LAMA5 – Laminin subunit alpha-5, Homo sapiens [O15230] (entries 1 to 283 of 850)

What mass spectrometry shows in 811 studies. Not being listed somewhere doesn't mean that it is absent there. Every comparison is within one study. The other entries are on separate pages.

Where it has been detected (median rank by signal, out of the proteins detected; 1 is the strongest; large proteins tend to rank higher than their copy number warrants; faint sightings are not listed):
inner limiting membrane: #5 of 670 (1 study)
glomerulus: #8 of 1600 (6 studies, 5 to 33)
iris: #12 of 2800 (1 study)
epiretinal membrane: #9 of 1200 (1 study)
lens capsule: #8 of 680 (2 studies, 7 to 10)
glomeruli: #14 of 1200 (4 studies, 2 to 23)
tubulointerstitium: #18 of 1300 (1 study)
coronary artery: #22 of 880 (1 study)
kidney tubulointerstitium: #68 of 6800 (1 study)
temporal artery: #58 of 4200 (1 study)
ovarian carcinoma: #61 of 4400 (1 study)
craniopharyngioma: #56 of 3600 (1 study)
lung fibroblasts on scaffold: #20 of 390 (1 study)
occipital artery: #66 of 4200 (1 study)
placental villi (Homo sapiens with Zika virus): #71 of 3200 (1 study)
semen: #34 of 720 (1 study)
pancreatic neuroendocrine neoplasm: #110 of 7000 (1 study)
placental villi: #75 of 3200 (1 study)
anterior lens capsule: #120 of 5500 (1 study)
retinal pigment epithelium: #140 of 7100 (1 study)
femoral artery: #100 of 3600 (1 study)
kidney tubules: #130 of 5000 (1 study)
thyroid gland: #120 of 4000 (3 studies, 89 to 740)
thoracic aorta: #170 of 6800 (1 study)
synovial membrane: #180 of 7000 (1 study)
gastric tumor stroma: #91 of 1500 (1 study)
intracranial artery: #48 of 420 (1 study)
tumor: #200 of 6200 (1 study)
renal proximal tubular epithelial cells: #230 of 7500 (1 study)
iPSC-derived cardioids: #180 of 4600 (1 study)
renal proximal tubular epithelial cells (Homo sapiens with BK polyomavirus): #240 of 7500 (1 study)
uterosacral ligament: #82 of 870 (1 study)
sural nerve: #85 of 920 (1 study)
breast lobules: #84 of 900 (1 study)
lentoid bodies: #280 of 8700 (1 study)
OVSAHO cells: #220 of 5000 (1 study)
lymph node: #140 of 2000 (1 study)
alveolar type 2 epithelial cells: #170 of 2600 (1 study)
lens: #110 of 980 (1 study)
fibroblastic foci: #180 of 2700 (1 study)
umbilical artery: #78 of 500 (1 study)
kidney cortex: #240 of 4600 (2 studies, 120 to 370)
mammary gland: #110 of 950 (1 study)
BT-20 cells: #330 of 8100 (1 study)
nasal mucosa: #180 of 2400 (2 studies, 86 to 280)
dermis: #180 of 2300 (3 studies, 92 to 1200)
exocrine pancreas parenchyma: #190 of 2500 (1 study)
cerebral arteries: #81 of 430 (1 study)
pericytes (Homo sapiens with Severe acute respiratory syndrome coronavirus 2): #320 of 6500 (1 study)
kidney: #230 of 3000 (9 studies, middle half 180 to 300)
peripheral nerve: #96 of 450 (1 study)
thyroid: #200 of 1900 (3 studies, 30 to 1300)
KGN cells: #300 of 4100 (1 study)
meningioma: #150 of 1100 (1 study)
vestibular schwannoma: #110 of 530 (1 study)
pericytes (Homo sapiens with Human immunodeficiency virus 1 with Severe acute respiratory syndrome coronavirus 2): #390 of 6500 (1 study)
proximal tubular epithelial cells: #390 of 6400 (1 study)
heart: #260 of 2800 (5 studies, 170 to 1100)
intervertebral disc: #190 of 1400 (1 study)
iPSC-derived retinal pigment epithelium: #450 of 7600 (1 study)
SW1710 cells: #260 of 2500 (1 study)
pericytes: #420 of 6500 (1 study)
visceral adipose tissue: #260 of 2400 (2 studies, 260 to 270)
paraganglioma: #320 of 3500 (1 study)
midbrain organoids: #430 of 6300 (1 study)
trigeminal ganglion: #270 of 2300 (1 study)
urinary bladder: #390 of 4600 (1 study)
meninges: #300 of 2800 (2 studies, 120 to 480)
pancreatic islets: #440 of 5800 (2 studies, 280 to 600)
A549-hACE2 cells (Homo sapiens with Severe acute respiratory syndrome coronavirus 2): #480 of 6700 (1 study)
A549-hACE2 cells: #490 of 6700 (1 study)
adrenal medulla: #300 of 2400 (1 study)
olfactory mucosa: #350 of 3300 (1 study)
outer annulus fibrosus: #250 of 1500 (1 study)
A549 cells (Homo sapiens with Simian adenovirus Y25 with Severe acute respiratory syndrome coronavirus 2): #550 of 6400 (1 study)
QH cells: #420 of 3500 (1 study)
cervical squamous cell carcinoma cells: #560 of 6300 (1 study)
high-grade glioma: #500 of 4600 (1 study)
interventricular septum: #540 of 5400 (1 study)
cardiac organoids: #530 of 5200 (2 studies, 160 to 900)
alveoli: #280 of 1400 (1 study)
hepatocyte-like cells: #440 of 3300 (1 study)
KURAMOCHI cells: #540 of 5100 (1 study)
carotid atherosclerotic plaque: #420 of 3000 (2 studies, 250 to 600)
bile duct: #530 of 4600 (1 study)
foreskin fibroblasts: #740 of 9000 (1 study)
exocrine pancreas: #660 of 6700 (1 study)
retina: #520 of 4100 (2 studies, 370 to 660)
HBLAK cells: #400 of 2400 (1 study)
D283 Med cells: #830 of 9600 (1 study)
amnion: #400 of 2100 (1 study)
gastric tumor tissue immune cells: #350 of 1600 (1 study)
NP/inner annulus fibrosus: #280 of 990 (1 study)
myocardium: #470 of 2800 (1 study)
intestine: #450 of 2600 (1 study)
adrenal gland: #700 of 6300 (3 studies, 350 to 1200)
appendix: #410 of 2000 (1 study)
choroid plexus organoids: #720 of 6300 (1 study)
lung adenocarcinoma cells: #680 of 5600 (3 studies, 540 to 3400)
Caco-2 cells (Homo sapiens with Severe acute respiratory syndrome coronavirus 2): #650 of 5100 (4 studies, 560 to 1100)
N/TERT-1 keratinocytes: #770 of 6900 (1 study)
pancreatic tumor: #670 of 5100 (4 studies, 390 to 1200)
LM2 cells: #820 of 7400 (1 study)
medulloblastoma tumor: #870 of 8300 (1 study)
kidney organoids: #590 of 3800 (2 studies, 250 to 940)
colon mucosa: #550 of 3300 (3 studies, 510 to 910)
H226 cells: #570 of 3100 (1 study)
PEO1 cells: #800 of 6300 (1 study)
brain capillary: #200 of 390 (1 study)
lung: #580 of 3200 (10 studies, middle half 410 to 1200)
Hs 766T cells: #540 of 2700 (1 study)
mural thrombus: #430 of 1700 (1 study)
urothelial cells: #910 of 7500 (1 study)
Hep3B2.1-7 cells: #860 of 6600 (1 study)
spleen: #600 of 3200 (1 study)
colon: #710 of 4300 (8 studies, middle half 420 to 1100)
skin dermal-epidermal junction: #330 of 920 (1 study)
iPSC-derived cardiac cells: #890 of 6800 (1 study)
urothelial cells (Homo sapiens with BK polyomavirus): #940 of 7500 (1 study)
medulloblastoma: #950 of 7700 (2 studies, 840 to 1100)
right atrial appendage: #690 of 3900 (1 study)
metastatic pancreatic ductal adenocarcinoma tumor: #940 of 7000 (1 study)
colon submucosa/wall: #620 of 3000 (1 study)
perirhinal cortex: #800 of 4900 (1 study)
prefrontal cortex: #1100 of 8500 (1 study)
induced neurons: #1000 of 7600 (3 studies, 340 to 4700)
stem cell-derived cardiomyocyte aggregates: #740 of 4000 (1 study)
kidney tubular epithelial cells: #1100 of 9200 (1 study)
SU.86.86 cells: #1100 of 7900 (1 study)
arterial media: #310 of 670 (1 study)
placenta barrier model: #1000 of 7000 (1 study)
inner annulus fibrosus: #380 of 970 (1 study)
enteroids: #960 of 6300 (1 study)
ovarian tumor: #1000 of 7300 (3 studies, 500 to 2700)
SiHa cells (Homo sapiens with Human papillomavirus type 16): #760 of 3900 (1 study)
carotid artery: #440 of 1200 (2 studies, 190 to 680)
A-498 cells: #1100 of 7400 (1 study)
pancreatic stroma: #570 of 2000 (1 study)
differentiated neural progenitor cells: #980 of 5900 (1 study)
iPSC-derived endothelial cells: #1000 of 6700 (1 study)
Panc 10.05 cells: #950 of 5500 (1 study)
prostate: #650 of 2500 (4 studies, 130 to 1300)
nucleus pulposus: #380 of 830 (1 study)
NCI-H1568 cells: #1100 of 7200 (1 study)
esophagus: #920 of 4600 (4 studies, 360 to 2100)
ileum: #800 of 3500 (1 study)
ARPE-19 cells: #1200 of 8300 (1 study)
KYSE-270 cells: #1200 of 8300 (1 study)
3D intestinal model: #450 of 1100 (1 study)
iPSC-derived astrocytes: #1100 of 6800 (4 studies, 570 to 2500)
embryoid bodies: #1200 of 7200 (1 study)
pleura: #1000 of 5500 (1 study)
CA1 region of hippocampus: #1000 of 5300 (1 study)
SW1990 cells: #1200 of 7000 (1 study)
amniotic fluid: #590 of 1700 (2 studies, 550 to 630)
VL-17A cells: #1100 of 6100 (1 study)
melanoma: #1100 of 6100 (2 studies, 250 to 2000)
hippocampus: #990 of 4800 (3 studies, 580 to 2300)
astrocytes (Homo sapiens with Severe acute respiratory syndrome coronavirus 2): #1100 of 5600 (1 study)
astrocytes (Homo sapiens with Human immunodeficiency virus 1 with Severe acute respiratory syndrome coronavirus 2): #1100 of 5600 (1 study)
pancreas: #740 of 2600 (7 studies, 170 to 2100)
OE33 cells: #980 of 4600 (2 studies, 880 to 1100)
prostate tumor orthograft (Homo sapiens with Mus musculus): #760 of 2700 (1 study)
lung tumor: #1000 of 4700 (5 studies, 530 to 2400)
breast: #750 of 2600 (5 studies, 68 to 1500)
IGROV1 cells: #1100 of 5200 (1 study)
trophoblast stem cells: #1100 of 5200 (2 studies, 350 to 1800)
urine: #640 of 1700 (6 studies, 460 to 1500)
liver sinusoidal endothelial cells: #1300 of 6800 (1 study)
HBEC3-KT cells: #1100 of 4600 (1 study)
Caco-2 cells: #1100 of 5200 (5 studies, 580 to 1200)
left ventricle: #1100 of 5000 (5 studies, 330 to 1900)
intervertebral disc (Homo sapiens with Mycobacterium tuberculosis): #600 of 1400 (1 study)
OVCAR-3 cells: #1500 of 8700 (2 studies, 250 to 2800)
Burkitt lymphoma tumor: #1200 of 4900 (1 study)
epithelium overlying fibroblastic foci: #840 of 2500 (1 study)
NIH:OVCAR-3 cells: #1200 of 4900 (1 study)
metastatic tumor: #770 of 2100 (1 study)
placenta: #670 of 1500 (2 studies, 310 to 1000)
SCC13 cells: #1100 of 4400 (1 study)
pancreatic cancer cell lines: #1000 of 3500 (1 study)
MCF7-TR cells: #960 of 3100 (1 study)
LPS141 cells: #1400 of 6600 (1 study)
BT-549 cells: #1400 of 7000 (3 studies, 270 to 3300)
breast tumor: #1100 of 3700 (6 studies, 420 to 1600)
ACH-3P cells: #900 of 2600 (1 study)
LM3 cells: #1300 of 5300 (1 study)
sperm: #1100 of 4000 (7 studies, 150 to 2800)
infrarenal aorta: #870 of 2300 (1 study)
EGI-1 cells: #1400 of 5800 (1 study)
glioblastoma cells: #1500 of 6800 (4 studies, 620 to 4900)
ovarian clear cell carcinoma cells: #1400 of 6100 (1 study)
colorectal tumor: #1300 of 4700 (4 studies, 780 to 2700)
iPSC-derived myoblasts: #1400 of 5700 (1 study)
lung alveoli: #760 of 1700 (1 study)
skeletal muscle: #970 of 2700 (10 studies, middle half 710 to 1600)
Calu-3 cells: #1600 of 7400 (2 studies, 710 to 2500)
SNU-423 cells: #1500 of 6600 (1 study)
skin: #1100 of 3600 (8 studies, middle half 800 to 1500)
cerebral organoids: #1500 of 5700 (6 studies, 1100 to 4700)
HepG2 cells: #1500 of 6000 (20 studies, middle half 1000 to 2000)
aortic valve: #1200 of 3800 (1 study)
A549 cells (Homo sapiens with Human adenovirus C serotype 5): #1500 of 5600 (1 study)
left ventricle myocardium: #1000 of 2700 (2 studies, 370 to 1700)
OV231 cells: #1700 of 7200 (1 study)
aortic smooth muscle cells: #1400 of 5300 (1 study)
skull: #1300 of 4200 (2 studies, 510 to 2100)
liver: #1400 of 4800 (14 studies, middle half 1100 to 2300)
skull bone marrow: #1300 of 4300 (1 study)
heart left ventricle: #1100 of 3100 (5 studies, 350 to 2100)
ovary: #1200 of 3600 (2 studies, 920 to 1500)
hepatic progenitor cells: #1200 of 3400 (1 study)
intestinal epithelial cell monolayers: #1500 of 5500 (1 study)
cerebrospinal fluid: #760 of 1300 (3 studies, 480 to 940)
HepAD38 cells: #1400 of 4400 (1 study)
entorhinal cortex: #1500 of 4800 (1 study)
terminal ileum: #820 of 1500 (1 study)
white matter: #1500 of 5200 (2 studies, 840 to 2200)
iPSC-derived astrocytes (Homo sapiens with JC polyomavirus): #1800 of 7600 (1 study)
proximal colon: #830 of 1600 (1 study)
Ishikawa cells: #1600 of 5400 (2 studies, 1100 to 2000)
RMG-1 cells: #1100 of 2500 (1 study)
HaCaT cells (Homo sapiens with Human alphaherpesvirus 1): #1700 of 6600 (1 study)
colon organoids: #1600 of 5400 (2 studies, 370 to 2800)
HEK293 Flp-In cells: #2000 of 8400 (1 study)
endometrial organoids: #720 of 1100 (1 study)
CFPAC-1 cells: #1100 of 2300 (1 study)
mesenchymal stem cells: #1900 of 6900 (2 studies, 1600 to 2100)
olfactory bulb: #1200 of 3000 (2 studies, 1200 to 1300)
A549-ACE2 cells: #1700 of 6000 (2 studies, 1600 to 1900)
subcutaneous adipose tissue: #1400 of 3900 (3 studies, 260 to 1800)
DKFZ-BT66 cells: #1700 of 5700 (1 study)
Calu-3 cells (Homo sapiens with Severe acute respiratory syndrome coronavirus 2): #1900 of 7400 (4 studies, 1100 to 2600)
valve interstitial cells: #2000 of 7600 (1 study)
lung microvascular endothelial cells: #1600 of 4600 (1 study)
distal colon: #920 of 1600 (1 study)
right atrium: #1700 of 5200 (2 studies, 1600 to 1800)
premotor cortex: #1400 of 3700 (1 study)
pancreatic tumor epithelium: #1300 of 3200 (1 study)
A549 cells (Homo sapiens with Influenza B virus): #1700 of 5300 (1 study)
brain: #1700 of 5100 (3 studies, 1400 to 2800)
left atrium: #1700 of 5300 (1 study)
transplanted colon organoids: #1600 of 4700 (1 study)
LNCaP AI cells: #1900 of 6700 (1 study)
SCaBER cells: #1700 of 5400 (1 study)
colorectal cancer organoids: #1900 of 6200 (3 studies, 240 to 2600)
urothelial tumoroids: #1500 of 3800 (1 study)
cultured breast cell line: #2000 of 6900 (1 study)
low-grade serous ovarian carcinoma cell lines: #1800 of 5500 (1 study)
patient-derived tumoroids: #2000 of 6600 (1 study)
Huh7 cells (Homo sapiens with SARS coronavirus): #2000 of 6500 (1 study)
HepaRG cells: #1200 of 2200 (1 study)
keratinocytes: #1600 of 4100 (2 studies, 1400 to 1800)
skeletal muscle fibers: #1200 of 2400 (3 studies, 530 to 1300)
astrocytes: #1700 of 4800 (2 studies, 1200 to 2200)
OECM-1 cells: #2100 of 6700 (1 study)
liver endothelial cells: #2300 of 8400 (1 study)
ES-2 cells: #1800 of 4800 (1 study)
Hs 578T cells: #1900 of 5600 (2 studies, 1500 to 2300)
HPAC cells: #1700 of 4300 (2 studies, 1600 to 1800)
induced hepatocytes: #2000 of 5900 (1 study)
induced pluripotent stem cells: #2300 of 7300 (13 studies, middle half 1900 to 3500)
type 2 skeletal muscle fibers: #1100 of 1900 (1 study)
A549 cells (Homo sapiens with Influenza A virus): #2200 of 7100 (2 studies, 2100 to 2300)
A549-ACE2 cells (Homo sapiens with Severe acute respiratory syndrome-related coronavirus): #2000 of 5700 (1 study)
diffuse intrinsic pontine glioma cells: #1600 of 3800 (1 study)
Huh7 cells (Homo sapiens with MERS coronavirus): #2200 of 6900 (1 study)
A549-ACE2 cells (Homo sapiens with Severe acute respiratory syndrome coronavirus 2): #2100 of 6000 (2 studies, 2000 to 2100)
NCI-H838 cells: #1500 of 3100 (1 study)
RT-112 cells: #1400 of 2600 (1 study)
RPTEC/TERT1 cells: #1700 of 4000 (1 study)
epidermis: #1400 of 2600 (1 study)
oral squamous cell carcinoma: #1800 of 4600 (1 study)
brainstem: #1700 of 4000 (1 study)
iPSC-derived cardiomyocytes: #2200 of 6100 (6 studies, 960 to 3700)
iPS cells: #2400 of 7100 (2 studies)
MDA-MB-231 cells: #2200 of 6200 (15 studies, middle half 1200 to 3500)
type 1 skeletal muscle fibers: #1200 of 1900 (1 study)
bronchial epithelial cells (Homo sapiens with Severe acute respiratory syndrome coronavirus 2): #2100 of 5400 (1 study)
head and neck squamous cell carcinoma tumor: #2700 of 9200 (1 study)
tonsil: #2000 of 5000 (1 study)
cerebral cortex: #2100 of 5500 (3 studies, 990 to 2800)
bronchial epithelial cells: #2100 of 5500 (1 study)